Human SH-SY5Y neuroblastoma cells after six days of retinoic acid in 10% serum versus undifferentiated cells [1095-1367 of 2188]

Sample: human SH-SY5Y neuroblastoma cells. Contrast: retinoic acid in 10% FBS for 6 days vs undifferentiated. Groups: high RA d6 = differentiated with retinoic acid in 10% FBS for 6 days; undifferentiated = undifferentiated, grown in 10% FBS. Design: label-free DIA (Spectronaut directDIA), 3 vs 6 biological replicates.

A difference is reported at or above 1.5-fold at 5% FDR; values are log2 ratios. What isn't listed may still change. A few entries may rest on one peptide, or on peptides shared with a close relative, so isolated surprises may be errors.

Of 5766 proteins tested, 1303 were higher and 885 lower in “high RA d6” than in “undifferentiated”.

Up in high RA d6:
Disintegrin and metalloproteinase domain-containing protein 22 (ADAM22): +1.3, 3/3 agree, q=0.0002; Large ribosomal subunit protein uL10m (MRPL10): +1.3, 3/3 agree, q=0.001; Structural maintenance of chromosomes protein 5 (SMC5): +1.3, 3/3 agree, q=0.002; ATP synthase F(0) complex subunit k, mitochondrial (ATP5MK): +1.3, 3/3 agree, q=0.01; Uncharacterized protein KIAA2013 (KIAA2013): +1.3, 3/3 agree, q=0.002; UBX domain-containing protein 4 (UBXN4): +1.3, 3/3 agree, q=0.0008; Iron-sulfur cluster assembly 1 homolog, mitochondrial (ISCA1): +1.3, 3/3 agree, q=0.01; Beta-hexosaminidase subunit alpha (HEXA): +1.3, 3/3 agree, q=0.001; Integral membrane protein 2C (ITM2C): +1.3, 3/3 agree, q=0.005; Gamma-glutamyl hydrolase (GGH): +1.3, 3/3 agree, q=0.0004; Protein AHNAK2 (AHNAK2): +1.3, 3/3 agree, q=0.003; Transmembrane emp24 domain-containing protein 9 (TMED9): +1.3, 3/3 agree, q=0.002; XK-related protein 7 (XKR7): +1.3, 3/3 agree, q=0.01; DnaJ homolog subfamily C member 10 (DNAJC10): +1.3, 3/3 agree, q=0.0003; Tyrosine-protein kinase transmembrane receptor ROR2 (ROR2): +1.3, 3/3 agree, q=0.003; V-type proton ATPase subunit G 2 (ATP6V1G2): +1.3, 3/3 agree, q=0.01; Ganglioside GM2 activator (GM2A): +1.3, 3/3 agree, q=0.04; Peptidyl-glycine alpha-amidating monooxygenase (PAM): +1.3, 3/3 agree, q=0.0005; Patatin-like phospholipase domain-containing protein 4 (PNPLA4): +1.3, 3/3 agree, q=0.02; Zinc transporter 7 (SLC30A7): +1.3, 3/3 agree, q=0.003.
Vesicle-associated membrane protein-associated protein A (VAPA): +1.3, 3/3 agree, q=0.004; Calreticulin (CALR): +1.3, 3/3 agree, q=0.001; Tetraspanin-31 (TSPAN31): +1.3, 3/3 agree, q=0.03; Arylsulfatase B (ARSB): +1.3, 3/3 agree, q=0.001; NAD(P)H oxidoreductase RTN4IP1, mitochondrial (RTN4IP1): +1.3, 3/3 agree, q=0.02; All trans-polyprenyl-diphosphate synthase PDSS2 (PDSS2): +1.3, 3/3 agree, q=0.003; Poliovirus receptor (PVR): +1.2, 3/3 agree, q=0.0004; Plasma alpha-L-fucosidase (FUCA2): +1.2, 3/3 agree, q=0.004; Transmembrane emp24 domain-containing protein 4 (TMED4): +1.2, 3/3 agree, q=0.001; Peptidyl-prolyl cis-trans isomerase FKBP8 (FKBP8): +1.2, 3/3 agree, q=0.0002; Lactadherin (MFGE8): +1.2, 3/3 agree, q=0.0002; NADH dehydrogenase [ubiquinone] 1 alpha subcomplex subunit 7 (NDUFA7): +1.2, 3/3 agree, q=0.001; Acylglycerol kinase, mitochondrial (AGK): +1.2, 3/3 agree, q=0.0004; Protein YIPF5 (YIPF5): +1.2, 3/3 agree, q=0.04; NADH dehydrogenase [ubiquinone] 1 alpha subcomplex subunit 11 (NDUFA11): +1.2, 3/3 agree, q=0.003; Protein FAM234B (FAM234B): +1.2, 3/3 agree, q=0.03; Nuclear factor NF-kappa-B p100 subunit (NFKB2): +1.2, 3/3 agree, q=0.004; Neural cell adhesion molecule 1 (NCAM1): +1.2, 3/3 agree, q=0.0001; Signal peptidase complex catalytic subunit SEC11A (SEC11A): +1.2, 3/3 agree, q=0.0005; Mitochondrial glutamate carrier 1 (SLC25A22): +1.2, 3/3 agree, q=4e-05.
Succinate-semialdehyde dehydrogenase, mitochondrial (ALDH5A1): +1.2, 3/3 agree, q=0.004; 1-phosphatidylinositol 4,5-bisphosphate phosphodiesterase eta-1 (PLCH1): +1.2, 3/3 agree, q=0.005; D-2-hydroxyglutarate dehydrogenase, mitochondrial (D2HGDH): +1.2, 3/3 agree, q=0.008; Large ribosomal subunit protein mL55 (MRPL55): +1.2, 3/3 agree, q=0.006; Trifunctional enzyme subunit alpha, mitochondrial (HADHA): +1.2, 3/3 agree, q=0.0001; Phosphatidylserine lipase ABHD16A (ABHD16A): +1.2, 3/3 agree, q=0.001; KRAS proto-oncogene, GTPase (KRAS): +1.2, 3/3 agree, q=0.001; Protein transport protein Sec61 subunit beta (SEC61B): +1.2, 3/3 agree, q=0.003; NADPH--cytochrome P450 reductase (POR): +1.2, 3/3 agree, q=0.01; Procathepsin L (CTSL): +1.2, 3/3 agree, q=0.003; Tudor and KH domain-containing protein (TDRKH): +1.2, 3/3 agree, q=0.003; Electron transfer flavoprotein-ubiquinone oxidoreductase, mitochondrial (ETFDH): +1.2, 3/3 agree, q=0.008; Outer mitochondrial transmembrane helix translocase (ATAD1): +1.2, 3/3 agree, q=0.0007; ATP synthase F(1) complex subunit gamma, mitochondrial (ATP5F1C): +1.2, 3/3 agree, q=8e-05; Protein arginine methyltransferase NDUFAF7, mitochondrial (NDUFAF7): +1.2, 3/3 agree, q=0.006; Guanine nucleotide-binding protein G(i) subunit alpha-2 (GNAI2): +1.2, 3/3 agree, q=0.0007; Metalloproteinase inhibitor 1 (TIMP1): +1.2, 3/3 agree, q=0.002; Tapasin (TAPBP): +1.2, 3/3 agree, q=0.001; Solute carrier family 35 member E1 (SLC35E1): +1.2, 3/3 agree, q=0.01; Probable phospholipid-transporting ATPase IIA (ATP9A): +1.2, 3/3 agree, q=0.0009.
Cell adhesion molecule 1 (CADM1): +1.2, 3/3 agree, q=0.001; Serine palmitoyltransferase 2 (SPTLC2): +1.2, 3/3 agree, q=0.0002; Mitochondrial import receptor subunit TOM70 (TOMM70): +1.2, 3/3 agree, q=0.003; Ras-related protein Rab-6B (RAB6B): +1.2, 3/3 agree, q=0.0004; Atlastin-2 (ATL2): +1.2, 3/3 agree, q=0.005; 3-beta-hydroxysteroid-Delta(8),Delta(7)-isomerase (EBP): +1.2, 3/3 agree, q=0.02; Anthrax toxin receptor 1 (ANTXR1): +1.2, 3/3 agree, q=0.0003; 2-oxoglutarate and iron-dependent oxygenase domain-containing protein 3 (OGFOD3): +1.2, 3/3 agree, q=0.006; GDP-Man:Man(3)GlcNAc(2)-PP-Dol alpha-1,2-mannosyltransferase (ALG11): +1.2, 3/3 agree, q=0.04; Alpha-1,3/1,6-mannosyltransferase ALG2 (ALG2): +1.2, 3/3 agree, q=0.0004; Laminin subunit gamma-1 (LAMC1): +1.2, 3/3 agree, q=0.005; STARD3 N-terminal-like protein (STARD3NL): +1.2, 3/3 agree, q=0.05; Tetraspanin-18 (TSPAN18): +1.2, 3/3 agree, q=0.0004; Lipoamide acyltransferase component of branched-chain alpha-keto acid dehydrogenase complex, mitochondrial (DBT): +1.2, 3/3 agree, q=0.03; Calcium load-activated calcium channel (TMCO1): +1.2, 3/3 agree, q=0.04; Neuroserpin (SERPINI1): +1.2, 3/3 agree, q=0.04; Kinectin (KTN1): +1.2, 3/3 agree, q=0.0009; Sorting and assembly machinery component 50 homolog (SAMM50): +1.2, 3/3 agree, q=0.002; Dystrobrevin alpha (DTNA): +1.2, 3/3 agree, q=0.03; Ubiquitin domain-containing protein 2 (UBTD2): +1.2, 3/3 agree, q=0.03.
Iron-sulfur clusters transporter ABCB7, mitochondrial (ABCB7): +1.2, 3/3 agree, q=0.03; Golgi apparatus protein 1 (GLG1): +1.2, 3/3 agree, q=0.0008; Membrane-associated progesterone receptor component 2 (PGRMC2): +1.2, 3/3 agree, q=0.01; Calmodulin-regulated spectrin-associated protein 3 (CAMSAP3): +1.2, 3/3 agree, q=0.01; [Pyruvate dehydrogenase [acetyl-transferring]]-phosphatase 1, mitochondrial (PDP1): +1.2, 3/3 agree, q=0.04; Synaptophysin (SYP): +1.2, 3/3 agree, q=3e-05; Oxygen-dependent coproporphyrinogen-III oxidase, mitochondrial (CPOX): +1.2, 3/3 agree, q=0.002; N-acetylgalactosaminyltransferase 7 (GALNT7): +1.2, 3/3 agree, q=0.02; Syntaxin-binding protein 3 (STXBP3): +1.2, 3/3 agree, q=0.0004; Mitochondrial potassium channel (CCDC51): +1.2, 3/3 agree, q=0.002; N-sulphoglucosamine sulphohydrolase (SGSH): +1.2, 3/3 agree, q=0.009; THO complex subunit 2 (THOC2): +1.2, 3/3 agree, q=0.001; Neuropilin-1 (NRP1): +1.2, 3/3 agree, q=0.005; 3-hydroxyisobutyrate dehydrogenase, mitochondrial (HIBADH): +1.2, 3/3 agree, q=0.02; Iron-sulfur cluster transfer protein NUBPL (NUBPL): +1.2, 3/3 agree, q=0.01; CAAX prenyl protease 1 homolog (ZMPSTE24): +1.2, 3/3 agree, q=0.03; Alpha-N-acetylglucosaminidase (NAGLU): +1.2, 3/3 agree, q=0.01; Coiled-coil domain-containing protein 90B, mitochondrial (CCDC90B): +1.2, 3/3 agree, q=0.02; Lipid droplet-regulating VLDL assembly factor AUP1 (AUP1): +1.2, 3/3 agree, q=0.05; RNA-binding protein Nova-1 (NOVA1): +1.2, 3/3 agree, q=0.04.
Protein SCO1 homolog, mitochondrial (SCO1): +1.2, 3/3 agree, q=0.001; Epimerase family protein SDR39U1 (SDR39U1): +1.2, 3/3 agree, q=0.03; Reticulon-1 (RTN1): +1.2, 3/3 agree, q=0.0005; SPRY domain-containing protein 7 (SPRYD7): +1.2, 3/3 agree, q=0.02; 4-aminobutyrate aminotransferase, mitochondrial (ABAT): +1.2, 3/3 agree, q=0.007; Protein HID1 (HID1): +1.2, 3/3 agree, q=0.001; Endoplasmic reticulum membrane protein complex subunit 7 (EMC7): +1.2, 3/3 agree, q=0.0008; Metal transporter CNNM3 (CNNM3): +1.2, 3/3 agree, q=9e-05; Signal recognition particle receptor subunit beta (SRPRB): +1.2, 3/3 agree, q=0.03; Citramalyl-CoA lyase, mitochondrial (CLYBL): +1.2, 3/3 agree, q=0.03; Disintegrin and metalloproteinase domain-containing protein 10 (ADAM10): +1.1, 3/3 agree, q=0.003; Non-selective voltage-gated ion channel VDAC3 (VDAC3): +1.1, 3/3 agree, q=0.01; Testis-expressed protein 264 (TEX264): +1.1, 3/3 agree, q=0.02; Filamin-B (FLNB): +1.1, 3/3 agree, q=3e-05; Chitinase domain-containing protein 1 (CHID1): +1.1, 3/3 agree, q=0.0002; Major prion protein (PRNP): +1.1, 3/3 agree, q=0.002; Sphingomyelin phosphodiesterase (SMPD1): +1.1, 3/3 agree, q=0.003; DnaJ homolog subfamily B member 11 (DNAJB11): +1.1, 3/3 agree, q=0.0004; Transmembrane protein 33 (TMEM33): +1.1, 3/3 agree, q=0.01; Protein YIF1B (YIF1B): +1.1, 3/3 agree, q=0.03.
S1 RNA-binding domain-containing protein 1 (SRBD1): +1.1, 3/3 agree, q=0.01; Netrin receptor UNC5B (UNC5B): +1.1, 3/3 agree, q=0.0008; Valine--tRNA ligase (VARS2): +1.1, 3/3 agree, q=0.02; Cytosolic carboxypeptidase 1 (AGTPBP1): +1.1, 3/3 agree, q=0.002; Mannosyl-oligosaccharide 1,2-alpha-mannosidase IB (MAN1A2): +1.1, 3/3 agree, q=0.05; DNA damage-binding protein 2 (DDB2): +1.1, 3/3 agree, q=0.03; Colorectal mutant cancer protein (MCC): +1.1, 3/3 agree, q=0.01; Transmembrane 9 superfamily member 4 (TM9SF4): +1.1, 3/3 agree, q=0.001; Alpha-2-macroglobulin receptor-associated protein (LRPAP1): +1.1, 3/3 agree, q=0.002; Cytochrome c oxidase assembly protein COX16 homolog, mitochondrial (SYNJ2BP-COX16): +1.1, 3/3 agree, q=0.002; Dolichyl-diphosphooligosaccharide--protein glycosyltransferase subunit 1 (RPN1): +1.1, 3/3 agree, q=0.003; Persulfide dioxygenase ETHE1, mitochondrial (ETHE1): +1.1, 3/3 agree, q=0.009; 3-oxoacyl-[acyl-carrier-protein] reductase (CBR4): +1.1, 3/3 agree, q=0.007; Dehydrogenase/reductase SDR family member 4 (DHRS4): +1.1, 3/3 agree, q=0.008; Prohibitin-2 (PHB2): +1.1, 3/3 agree, q=0.0002; Coiled-coil and C2 domain-containing protein 1A (CC2D1A): +1.1, 3/3 agree, q=0.004; BOS complex subunit NCLN (NCLN): +1.1, 3/3 agree, q=0.002.

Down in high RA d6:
WD repeat-containing protein 70 (WDR70): -0.8, 3/3 agree, q=0.0006; Aldo-keto reductase family 1 member B1 (AKR1B1): -0.8, 3/3 agree, q=9e-05; Intraflagellar transport protein 22 homolog (IFT22): -0.8, 3/3 agree, q=0.004; Heat shock protein 105 kDa (HSPH1): -0.8, 3/3 agree, q=0.0003; Protein phosphatase EYA3 (EYA3): -0.8, 3/3 agree, q=0.02; Protein phosphatase inhibitor 2 (PPP1R2/PPP1R2B): -0.8, 3/3 agree, q=0.003; Acetoacetyl-CoA synthetase (AACS): -0.8, 3/3 agree, q=0.02; Phytanoyl-CoA hydroxylase-interacting protein-like (PHYHIPL): -0.8, 3/3 agree, q=0.0004; Coiled-coil domain-containing protein 50 (CCDC50): -0.8, 3/3 agree, q=0.001; Protein farnesyltransferase subunit beta (FNTB): -0.8, 3/3 agree, q=0.004; Tubulin-specific chaperone A (TBCA): -0.8, 3/3 agree, q=0.0003; General transcription factor IIF subunit 2 (GTF2F2): -0.7, 3/3 agree, q=0.002; Hsc70-interacting protein (ST13): -0.7, 3/3 agree, q=0.0001; Transcription elongation factor A protein 1 (TCEA1): -0.7, 3/3 agree, q=0.0006; Insulin-degrading enzyme (IDE): -0.7, 3/3 agree, q=0.0001; GRB2-associated and regulator of MAPK protein 1 (GAREM1): -0.7, 3/3 agree, q=0.04; Adaptin ear-binding coat-associated protein 2 (NECAP2): -0.7, 3/3 agree, q=0.002; Small ribosomal subunit protein eS12 (RPS12): -0.7, 3/3 agree, q=0.0001; Poly(U)-binding-splicing factor PUF60 (PUF60): -0.7, 3/3 agree, q=8e-05; Prostaglandin E synthase 3 (PTGES3): -0.7, 3/3 agree, q=7e-05; Astrocytic phosphoprotein PEA-15 (PEA15): -0.7, 3/3 agree, q=0.04; Ubiquitin-conjugating enzyme E2 D1 (UBE2D1/UBE2D4): -0.7, 3/3 agree, q=0.006.
Small ribosomal subunit protein eS6 (RPS6): -0.7, 3/3 agree, q=0.008; 7SK snRNA methylphosphate capping enzyme (MEPCE): -0.7, 3/3 agree, q=0.001; Threonine--tRNA ligase 1, cytoplasmic (TARS1): -0.7, 3/3 agree, q=0.0003; Methylthioribose-1-phosphate isomerase (MRI1): -0.7, 3/3 agree, q=0.0004; Histone acetyltransferase type B catalytic subunit (HAT1): -0.7, 3/3 agree, q=0.003; Negative elongation factor C/D (NELFCD): -0.7, 3/3 agree, q=0.0004; Dynein axonemal assembly factor 10 (DNAAF10): -0.7, 3/3 agree, q=0.0009; Small ribosomal subunit protein uS2 (RPSA): -0.7, 3/3 agree, q=0.0001; Hepatoma-derived growth factor (HDGF): -0.7, 3/3 agree, q=0.0003; Rho GDP-dissociation inhibitor 1 (ARHGDIA): -0.7, 3/3 agree, q=9e-05; NudC domain-containing protein 1 (NUDCD1): -0.7, 3/3 agree, q=0.001; Ataxin-2-like protein (ATXN2L): -0.7, 3/3 agree, q=0.0003; Tubulin-specific chaperone C (TBCC): -0.7, 3/3 agree, q=0.0004; Large ribosomal subunit protein uL4 (RPL4): -0.7, 3/3 agree, q=0.0007; Influenza virus NS1A-binding protein (IVNS1ABP): -0.7, 3/3 agree, q=0.0003; Small ribosomal subunit protein uS11 (RPS14): -0.7, 3/3 agree, q=0.0003; Phosducin-like protein 3 (PDCL3): -0.7, 3/3 agree, q=0.002; ESF1 homolog (ESF1): -0.7, 3/3 agree, q=0.008; Small ribosomal subunit protein eS10 (RPS10): -0.7, 3/3 agree, q=0.001; Actin-related protein 5 (ACTR5): -0.7, 3/3 agree, q=0.05; Diphosphoinositol polyphosphate phosphohydrolase 1 (NUDT3): -0.7, 3/3 agree, q=0.0004; Alpha-endosulfine (ENSA): -0.7, 3/3 agree, q=0.0002.
Mucosa-associated lymphoid tissue lymphoma translocation protein 1 (MALT1): -0.7, 3/3 agree, q=0.02; Polyadenylate-binding protein 1 (PABPC1): -0.7, 3/3 agree, q=0.002; Kanadaptin (SLC4A1AP): -0.7, 3/3 agree, q=0.03; U3 small nucleolar RNA-associated protein 14 homolog A (UTP14A): -0.7, 3/3 agree, q=0.0007; Adenine phosphoribosyltransferase (APRT): -0.7, 3/3 agree, q=0.0001; Protein unc-119 homolog B (UNC119B): -0.7, 3/3 agree, q=0.01; Glutamate-rich WD repeat-containing protein 1 (GRWD1): -0.7, 3/3 agree, q=0.002; AP-3 complex subunit beta-1 (AP3B1): -0.7, 3/3 agree, q=0.0003; Cerebellin-4 (CBLN4): -0.7, 3/3 agree, q=0.001; Eukaryotic translation initiation factor 5B (EIF5B): -0.7, 3/3 agree, q=0.002; FAS-associated factor 1 (FAF1): -0.7, 3/3 agree, q=0.0004; TOM1-like protein 1 (TOM1L1): -0.7, 3/3 agree, q=0.003; Nucleosome assembly protein 1-like 4 (NAP1L4): -0.7, 3/3 agree, q=0.0002; DNA replication licensing factor MCM4 (MCM4): -0.7, 3/3 agree, q=0.002; Histone chaperone ASF1A (ASF1A): -0.7, 3/3 agree, q=0.006; Ubiquitin-like protein NEDD8 (NEDD8): -0.7, 3/3 agree, q=0.002; KH domain-containing RNA-binding protein QKI (QKI): -0.7, 3/3 agree, q=0.0002; Fascin (FSCN1): -0.7, 3/3 agree, q=0.0001; Sorting nexin-33 (SNX33): -0.7, 3/3 agree, q=0.04; Thioredoxin domain-containing protein 9 (TXNDC9): -0.7, 3/3 agree, q=0.0004; Adenosine 5'-monophosphoramidase HINT1 (HINT1): -0.7, 3/3 agree, q=0.0005; Origin recognition complex subunit 2 (ORC2): -0.7, 3/3 agree, q=0.0004.
Thioredoxin (TXN): -0.7, 3/3 agree, q=0.002; Vacuolar protein sorting-associated protein 26B (VPS26B): -0.7, 3/3 agree, q=0.002; Sorting nexin-3 (SNX3): -0.7, 3/3 agree, q=0.0002; Small ribosomal subunit protein uS4 (RPS9): -0.7, 3/3 agree, q=0.002; All-trans-retinol dehydrogenase [NAD(+)] ADH7 (ADH7): -0.7, 3/3 agree, q=0.0006; Leucine-rich repeat-containing protein 40 (LRRC40): -0.7, 3/3 agree, q=0.0002; Translation initiation factor eIF2B subunit beta (EIF2B2): -0.7, 3/3 agree, q=0.0002; Isopentenyl-diphosphate Delta-isomerase 1 (IDI1): -0.7, 3/3 agree, q=0.002; GPN-loop GTPase 1 (GPN1): -0.7, 3/3 agree, q=0.001; Dipeptidyl peptidase 3 (DPP3): -0.7, 3/3 agree, q=9e-05; 1-phosphatidylinositol 4,5-bisphosphate phosphodiesterase gamma-1 (PLCG1): -0.7, 3/3 agree, q=0.0007; Mitogen-activated protein kinase 1 (MAPK1): -0.7, 3/3 agree, q=0.003; G-protein-signaling modulator 1 (GPSM1): -0.7, 3/3 agree, q=0.0005; Dual specificity mitogen-activated protein kinase kinase 6 (MAP2K6): -0.7, 3/3 agree, q=0.0002; Protein FAM114A2 (FAM114A2): -0.7, 3/3 agree, q=0.0006; Parathymosin (PTMS): -0.7, 3/3 agree, q=0.02; Cell cycle checkpoint control protein RAD9A (RAD9A): -0.7, 3/3 agree, q=0.01; Proline-rich protein PRCC (PRCC): -0.7, 3/3 agree, q=0.005; Synemin (SYNM): -0.7, 3/3 agree, q=0.004; Small ribosomal subunit protein eS26 (RPS26): -0.7, 3/3 agree, q=0.0008; Replication protein A 32 kDa subunit (RPA2): -0.7, 3/3 agree, q=0.0001; Methylosome protein WDR77 (WDR77): -0.7, 3/3 agree, q=0.0001.
eIF5-mimic protein 2 (BZW1): -0.7, 3/3 agree, q=0.0001; Fructose-bisphosphate aldolase A (ALDOA): -0.7, 3/3 agree, q=7e-05; Tripeptidyl-peptidase 2 (TPP2): -0.7, 3/3 agree, q=0.0001; Cytoglobin (CYGB): -0.7, 3/3 agree, q=0.003; Prefoldin subunit 3 (VBP1): -0.7, 3/3 agree, q=0.0004; Ubiquitin carboxyl-terminal hydrolase 10 (USP10): -0.7, 3/3 agree, q=0.0002; Pescadillo homolog (PES1): -0.7, 3/3 agree, q=0.002; Eukaryotic translation initiation factor 4H (EIF4H): -0.7, 3/3 agree, q=0.0003; Phytanoyl-CoA hydroxylase-interacting protein (PHYHIP): -0.7, 3/3 agree, q=0.002; Selenide, water dikinase 1 (SEPHS1): -0.7, 3/3 agree, q=0.001; Surfeit locus protein 6 (SURF6): -0.7, 3/3 agree, q=0.001; Maspardin (SPG21): -0.7, 3/3 agree, q=0.001; Ubiquitin thioesterase OTUB1 (OTUB1): -0.7, 3/3 agree, q=0.0002; Large ribosomal subunit protein eL43 (RPL37A): -0.7, 3/3 agree, q=0.0006; Secernin-3 (SCRN3): -0.7, 3/3 agree, q=0.003; Protein arginine N-methyltransferase 6 (PRMT6): -0.7, 3/3 agree, q=0.02; Rab GDP dissociation inhibitor beta (GDI2): -0.7, 3/3 agree, q=0.0001; Calpain-2 catalytic subunit (CAPN2): -0.7, 3/3 agree, q=0.0001; Exportin-2 (CSE1L): -0.7, 3/3 agree, q=0.003; Peroxiredoxin-2 (PRDX2): -0.7, 3/3 agree, q=9e-05; Uridine 5'-monophosphate synthase (UMPS): -0.7, 3/3 agree, q=0.0001; Protein zwilch homolog (ZWILCH): -0.7, 3/3 agree, q=0.02.
Methyl-CpG-binding domain protein 3 (MBD3): -0.7, 3/3 agree, q=0.01; Peptidyl-prolyl cis-trans isomerase H (PPIH): -0.7, 3/3 agree, q=0.0001; Vimentin (VIM): -0.7, 3/3 agree, q=0.01; Zinc finger CCCH-type antiviral protein 1-like (ZC3HAV1L): -0.7, 3/3 agree, q=0.003; Serine/threonine-protein kinase 4 (STK4): -0.7, 3/3 agree, q=0.002; Leukotriene A-4 hydrolase (LTA4H): -0.7, 3/3 agree, q=0.0002; G patch domain-containing protein 8 (GPATCH8): -0.7, 3/3 agree, q=0.03; Choline-phosphate cytidylyltransferase A (PCYT1A): -0.7, 3/3 agree, q=0.0007; G-patch domain and KOW motifs-containing protein (GPKOW): -0.7, 3/3 agree, q=0.02; Serine/arginine repetitive matrix protein 2 (SRRM2): -0.7, 3/3 agree, q=0.0002; DNA topoisomerase 1 (TOP1): -0.7, 3/3 agree, q=0.02; BRCA2 and CDKN1A-interacting protein (BCCIP): -0.7, 3/3 agree, q=0.002; Transaldolase (TALDO1): -0.7, 3/3 agree, q=0.0001; Translation initiation factor eIF2B subunit alpha (EIF2B1): -0.7, 3/3 agree, q=0.0006; Thioredoxin domain-containing protein 17 (TXNDC17): -0.7, 3/3 agree, q=0.006; Calcyclin-binding protein (CACYBP): -0.7, 3/3 agree, q=0.0008; Heat shock protein HSP 90-alpha (HSP90AA1): -0.7, 3/3 agree, q=0.0006; Protein arginine N-methyltransferase 5 (PRMT5): -0.7, 3/3 agree, q=0.0002; NudC domain-containing protein 3 (NUDCD3): -0.7, 3/3 agree, q=0.0001; T-complex protein 1 subunit epsilon (CCT5): -0.7, 3/3 agree, q=0.0001; Cytosolic non-specific dipeptidase (CNDP2): -0.7, 3/3 agree, q=0.0008; SERPINE1 mRNA-binding protein 1 (SERBP1): -0.7, 3/3 agree, q=0.004.
FMR1-interacting protein NUFIP2 (NUFIP2): -0.7, 3/3 agree, q=0.03; Guanine nucleotide exchange factor VAV2 (VAV2): -0.7, 3/3 agree, q=0.005; BolA-like protein 2 (BOLA2): -0.7, 3/3 agree, q=0.0004; Ubiquitin-conjugating enzyme E2 D3 (UBE2D3/UBE2D2): -0.7, 3/3 agree, q=0.0007.